**MAN1A2 – Mannosyl-oligosaccharide 1,2-alpha-mannosidase IB in Homo sapiens (entries 1 to 182 of 365)**

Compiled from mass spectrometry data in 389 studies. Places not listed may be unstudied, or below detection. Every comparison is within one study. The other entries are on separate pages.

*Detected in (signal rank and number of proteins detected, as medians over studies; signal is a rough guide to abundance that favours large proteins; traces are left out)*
  chorionic villi: no. 650 of 1500 (1 study)
  induced hepatocytes: no. 1400 of 5900 (1 study)
  blood serum: no. 790 of 1300 (1 study)
  placental villi: no. 1200 of 3200 (1 study)
  BT-20 cells: no. 2000 of 8100 (1 study)
  iPSC-derived cardioids: no. 1500 of 4600 (1 study)
  proximal tubular epithelial cells: no. 1900 of 6400 (1 study)
  bone marrow plasma cells: no. 1700 of 4900 (2 studies, 1000 to 2400)
  D283 Med cells: no. 2400 of 9600 (1 study)
  bile duct: no. 1700 of 4600 (1 study)
  exocrine pancreas: no. 2000 of 5800 (2 studies, 1500 to 2400)
  cultured adipocytes: no. 2000 of 6000 (1 study)
  valve interstitial cells: no. 2300 of 7600 (1 study)
  HBLAK cells: no. 1300 of 2400 (1 study)
  N/TERT-1 keratinocytes: no. 2200 of 6900 (1 study)
  fibroblasts (Homo sapiens with Human betaherpesvirus 5): no. 2200 of 6900 (1 study)
  WM239A cells: no. 2300 of 7200 (1 study)
  TT cells: no. 2500 of 8100 (1 study)
  prostate cancer organoids: no. 2300 of 7100 (1 study)
  placental villi (Homo sapiens with Zika virus): no. 1600 of 3200 (1 study)
  iPSC-derived macrophages: no. 2800 of 9100 (1 study)
  rectal cancer: no. 1800 of 4000 (1 study)
  pancreatic islets: no. 2100 of 4700 (3 studies, 2000 to 3000)
  head and neck squamous cell carcinoma tumor: no. 2900 of 9200 (1 study)
  OV231 cells: no. 2600 of 7200 (1 study)
  143B cells: no. 2100 of 4500 (1 study)
  MCF7 and T47D cells: no. 2700 of 7400 (1 study)
  SK-BR-3 cells: no. 2300 of 5600 (1 study)
  exocrine pancreas parenchyma: no. 1600 of 2500 (1 study)
  1BR3-hTERT cells: no. 2800 of 7400 (1 study)
  KM12SM cells: no. 2600 of 6700 (1 study)
  patient-derived tumoroids: no. 2600 of 6600 (1 study)
  TIG-3 cells: no. 2700 of 6700 (1 study)
  HEK293T cells (Homo sapiens with Severe acute respiratory syndrome coronavirus 2): no. 2400 of 5200 (1 study)
  placenta: no. 1600 of 2500 (1 study)
  T47D cells: no. 2600 of 6200 (2 studies, 2000 to 3200)
  Huh7 cells (Homo sapiens with SARS coronavirus): no. 2700 of 6500 (1 study)
  SU.86.86 cells: no. 3000 of 7900 (1 study)
  lung: no. 3300 of 9800 (2 studies, 1900 to 4800)
  articular chondrocytes: no. 2900 of 7200 (1 study)
  NCI-H838 cells: no. 1900 of 3100 (1 study)
  KM12C cells: no. 2800 of 6800 (1 study)
  differentiated neural progenitor cells: no. 2600 of 5900 (1 study)
  KYSE-270 cells: no. 3100 of 8300 (1 study)
  skin fibroblasts: no. 3000 of 7300 (2 studies, 2700 to 3300)
  KM12 cells: no. 2600 of 5500 (2 studies, 2200 to 3000)
  RC-K8 cells: no. 3100 of 7800 (1 study)
  iPSC-derived astrocytes (Homo sapiens with JC polyomavirus): no. 3100 of 7600 (1 study)
  SEM cells: no. 3200 of 8100 (1 study)
  KM12L4a cells: no. 2700 of 5600 (1 study)
  LM2 cells: no. 3100 of 7400 (1 study)
  COR-L24 cells: no. 3300 of 8500 (1 study)
  Merkel cell carcinoma xenograft tumor (Homo sapiens with Mus musculus): no. 3700 of 11000 (1 study)
  ARPE-19 cells: no. 3300 of 8300 (1 study)
  glioma stem cells: no. 3400 of 8500 (2 studies, 2900 to 3800)
  pancreas: no. 2900 of 6200 (3 studies, 2300 to 3500)
  MRC-5 cells (Homo sapiens with Simian adenovirus Y25 with Severe acute respiratory syndrome coronavirus 2): no. 2800 of 5900 (1 study)
  BE(2)-C cells: no. 3200 of 7400 (1 study)
  astrocytes: no. 2700 of 5600 (1 study)
  dermal microvascular endothelial cells: no. 3000 of 6500 (1 study)
  PEO1 cells: no. 2900 of 6300 (1 study)
  astrocytes (Homo sapiens with Severe acute respiratory syndrome coronavirus 2): no. 2800 of 5600 (1 study)
  2-cell embryo: no. 2900 of 6100 (1 study)
  1321N1 cells: no. 3900 of 11000 (1 study)
  keratinocytes: no. 2700 of 4900 (1 study)
  OVCAR-8 cells: no. 3000 of 6000 (1 study)
  MRC-5 cells: no. 3000 of 5900 (1 study)
  RH36 cells: no. 2500 of 4300 (1 study)
  astrocytes (Homo sapiens with Human immunodeficiency virus 1 with Severe acute respiratory syndrome coronavirus 2): no. 2900 of 5600 (1 study)
  bladder cancer cell lines: no. 2700 of 4900 (1 study)
  HLE-B3 cells: no. 2700 of 4600 (1 study)
  nasal mucosa: no. 2500 of 4000 (1 study)
  liver: no. 2800 of 5200 (4 studies, 1500 to 4700)
  KMS-34 cells: no. 2700 of 4700 (1 study)
  prostate cancer cells: no. 3900 of 9600 (1 study)
  Hs 578T cells: no. 3000 of 5600 (2 studies, 2600 to 3300)
  placenta barrier model: no. 3300 of 7000 (1 study)
  BT-549 cells: no. 3300 of 7000 (3 studies, 3200 to 4300)
  MCF-7 cells: no. 3200 of 6600 (17 studies, middle half 2700 to 3500)
  MDA-MB-231 cells: no. 3300 of 6700 (8 studies, middle half 2500 to 4400)
  renal proximal tubular epithelial cells: no. 3200 of 6400 (1 study)
  A673 cells: no. 3100 of 5900 (2 studies, 2800 to 3400)
  organotypic epidermis: no. 3300 of 6700 (1 study)
  LPS141 cells: no. 3300 of 6600 (1 study)
  U251 cells: no. 3000 of 5400 (3 studies, 2500 to 5400)
  LS180 cells: no. 4200 of 11000 (1 study)
  iPSC-derived endothelial cells: no. 3300 of 6700 (1 study)
  glioblastoma cells: no. 3800 of 8700 (2 studies, 2400 to 5200)
  LNCaP cells: no. 3300 of 6400 (4 studies, 2300 to 4500)
  pancreatic stroma: no. 3000 of 5300 (1 study)
  ovarian tumor: no. 3600 of 7700 (2 studies, 3600 to 3700)
  NCI-H660 cells: no. 4100 of 9500 (1 study)
  aortic endothelial cells: no. 3300 of 6100 (2 studies, 2100 to 4500)
  bone marrow mesenchymal stem cells: no. 3500 of 7100 (1 study)
  MIA PaCa-2 cells: no. 3500 of 7000 (3 studies, 3100 to 5000)
  HT-1080 cells: no. 3900 of 8500 (2 studies, 3800 to 4000)
  BT-474 cells: no. 3200 of 5600 (3 studies, 3100 to 5200)
  dermal fibroblasts: no. 3300 of 6200 (4 studies, 2300 to 4500)
  iPSC-derived astrocytes: no. 3500 of 6800 (4 studies, 2800 to 4200)
  Huh7 cells (Homo sapiens with MERS coronavirus): no. 3500 of 6900 (1 study)
  HFFF2 cells: no. 3500 of 6700 (1 study)
  osteoblasts: no. 3600 of 7100 (1 study)
  germinal vesicle oocytes: no. 3300 of 6000 (1 study)
  BT40 cells: no. 3000 of 4600 (1 study)
  OVCAR-3 cells: no. 4000 of 8700 (2 studies, 2300 to 5800)
  cardiac organoids: no. 3500 of 6600 (1 study)
  MCF10A cells: no. 3800 of 7400 (3 studies, 3400 to 6400)
  SCaBER cells: no. 3200 of 5400 (1 study)
  NCI-H1568 cells: no. 3700 of 7200 (1 study)
  kidney tubular epithelial cells: no. 4200 of 9200 (1 study)
  pancreatic tumor: no. 4000 of 8200 (2 studies, 3400 to 4600)
  CD8+ CAR-T cells: no. 3500 of 6400 (1 study)
  22Rv1 cells: no. 3600 of 6700 (3 studies, 3200 to 4300)
  LM3 cells: no. 3200 of 5300 (1 study)
  liver spheroids: no. 3400 of 5900 (1 study)
  A431 cells: no. 3900 of 8000 (2 studies, 3700 to 4200)
  MDA-MB-468 cells: no. 4000 of 8200 (2 studies, 3300 to 4700)
  diffuse intrinsic pontine glioma cells: no. 2800 of 4100 (1 study)
  iPSC-derived cardiac cells: no. 3700 of 6800 (1 study)
  intestinal organoid monolayers (Homo sapiens with microbial community): no. 3600 of 6300 (1 study)
  iPSC-derived neuronal cells: no. 3900 of 7600 (1 study)
  LS1034 cells: no. 4000 of 7900 (1 study)
  neural progenitor cells: no. 3900 of 7500 (2 studies, 2800 to 4900)
  gastric cancer cell lines: no. 3900 of 7500 (1 study)
  SK-MEL-28 cells: no. 4700 of 11000 (1 study)
  fibroblasts: no. 3800 of 7300 (3 studies, 2800 to 4600)
  hTERT RPE-1 cells: no. 4000 of 7800 (2 studies, 3600 to 4300)
  DKFZ-BT66 cells: no. 3400 of 5700 (1 study)
  colorectal tumor: no. 4500 of 10000 (1 study)
  cancer-associated fibroblasts: no. 3700 of 6700 (2 studies, 3300 to 4200)
  cortical organoids: no. 3500 of 6100 (1 study)
  synovial membrane: no. 3800 of 7000 (1 study)
  myotubes: no. 3200 of 4800 (1 study)
  blastocyst: no. 3500 of 5800 (1 study)
  breast tumor: no. 3500 of 5700 (2 studies, 2700 to 4200)
  foreskin fibroblasts: no. 4400 of 9000 (1 study)
  MM.1S cells: no. 4200 of 8300 (1 study)
  iPSC-derived cardiomyocytes: no. 3700 of 6400 (4 studies, 3000 to 4900)
  K029A cells: no. 3700 of 6300 (1 study)
  aortic smooth muscle cells: no. 3400 of 5300 (1 study)
  NB1 cells: no. 4300 of 8300 (2 studies, 2800 to 5700)
  colorectal adenoma: no. 3700 of 6300 (2 studies, 2300 to 5100)
  Huh7 cells (Homo sapiens with Severe acute respiratory syndrome coronavirus 2): no. 4100 of 7600 (1 study)
  giant cell tumor of bone cells: no. 3900 of 7000 (1 study)
  pancreatic cancer cells: no. 3700 of 6300 (1 study)
  neural stem cells: no. 4300 of 8400 (2 studies, 3500 to 5200)
  293T cells: no. 4100 of 7600 (1 study)
  HMy2.C1R cells: no. 4200 of 7700 (1 study)
  renal proximal tubular epithelial cells (Homo sapiens with BK polyomavirus): no. 3800 of 6400 (1 study)
  RKO cells: no. 4100 of 7300 (3 studies, 3500 to 5000)
  CD4+ T cells: no. 4200 of 7700 (2 studies, 3000 to 5400)
  granulosa cells: no. 3400 of 5200 (2 studies, 3100 to 3700)
  H460 cells: no. 3900 of 6500 (1 study)
  TEX cells: no. 3900 of 6800 (1 study)
  293T cells (Homo sapiens with Severe acute respiratory syndrome coronavirus 2): no. 4200 of 7600 (1 study)
  cholangiocytes: no. 4200 of 7500 (1 study)
  cancer cell lines: no. 4000 of 6900 (2 studies, 3600 to 4400)
  cultured cancer cells: no. 4400 of 8300 (1 study)
  MEL202 R625G-DEG cells: no. 4300 of 7900 (1 study)
  craniopharyngioma: no. 3500 of 5300 (1 study)
  blood outgrowth endothelial cells: no. 4400 of 8300 (1 study)
  osteosarcoma cells: no. 4100 of 7100 (1 study)
  lentoid bodies: no. 4500 of 8700 (1 study)
  H441 cells: no. 4300 of 7700 (2 studies, 3800 to 4800)
  U2OS cells: no. 4200 of 7500 (8 studies, middle half 3400 to 5000)
  CD4+CCR6+ T cells: no. 3500 of 5000 (1 study)
  HEK293T cells: no. 4300 of 7600 (10 studies, middle half 3200 to 5000)
  K562 cells: no. 4200 of 7100 (10 studies, middle half 3300 to 4500)
  brain microvascular endothelial cells: no. 4000 of 6500 (2 studies, 2900 to 5100)
  transplanted colon organoids: no. 4000 of 6700 (1 study)
  SUM159PT cells: no. 3900 of 6400 (2 studies, 3500 to 4400)
  colorectal cancer organoids: no. 3900 of 6300 (2 studies, 3900 to 4000)
  pericytes: no. 4000 of 6500 (1 study)
  SK-N-BE(2) cells: no. 3700 of 5600 (1 study)
  HAP1 cells: no. 4200 of 7200 (3 studies, 4200 to 6400)
  peripheral blood leukemia cells: no. 3700 of 5600 (2 studies, 3600 to 3900)
  hepatocytes: no. 3600 of 5100 (1 study)
  DLD-1 cells: no. 4700 of 8900 (3 studies, 2300 to 5000)
  PSN1 cells: no. 4700 of 8900 (1 study)
  AML cells: no. 4000 of 6300 (2 studies, 3700 to 4300)
  colon organoids: no. 4300 of 7500 (1 study)
  kidney endothelial cells: no. 4600 of 8500 (1 study)